## Phosphatidylcholines and lysophosphatidylcholines in human peritoneal fluid from women without endometriosis

Peritoneal fluid, which bathes the pelvic organs and derives largely from plasma, was collected by needle aspiration at the start of laparoscopy in women without visible endometriosis. Lipids were measured by flow-injection tandem mass spectrometry, which reports each species by total carbon number and double bonds rather than by individual fatty acid chains. Labels with O- denote ether-linked (plasmalogen or alkyl) phosphatidylcholines.

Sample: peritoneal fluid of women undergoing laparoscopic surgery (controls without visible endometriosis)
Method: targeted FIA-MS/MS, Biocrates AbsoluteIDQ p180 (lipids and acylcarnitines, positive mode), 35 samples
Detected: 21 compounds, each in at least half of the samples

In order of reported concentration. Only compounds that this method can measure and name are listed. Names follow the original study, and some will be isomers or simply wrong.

PC 34:1; PC 38:6; PC 38:5; PC O-36:5; LPC 18:1; PC 32:1; PC 40:5; LPC 24:0; PC 36:5; PC O-30:2; PC 40:4; PC O-38:6; PC O-40:5; PC O-40:6.
LPC 17:0; PC O-40:3; PC 32:2; PC O-42:3; PC 34:4; PC 42:4; PC 36:6.

PC 34:1 is by far the largest share, followed by the polyunsaturated PC 38:6 and PC 38:5. The set is a selected group of 21 species, so major phosphatidylcholines such as PC 34:2 are not part of it. Flow-injection measurement cannot separate isobaric species, so each name is a sum composition.